Title: Rattus norvegicus Claudin 12 (Predicted) (Gtpbp10)

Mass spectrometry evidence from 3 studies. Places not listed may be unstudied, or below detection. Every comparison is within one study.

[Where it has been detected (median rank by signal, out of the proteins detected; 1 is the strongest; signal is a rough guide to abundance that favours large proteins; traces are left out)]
  NR8383 cells	no. 1900 of 6000 (1 study)
  neurointermediate lobe of pituitary	no. 2500 of 7800 (1 study)

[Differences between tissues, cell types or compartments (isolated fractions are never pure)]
  membrane fraction vs total lysate — Rattus norvegicus INS-1E cells — 2.7-fold higher (n=3)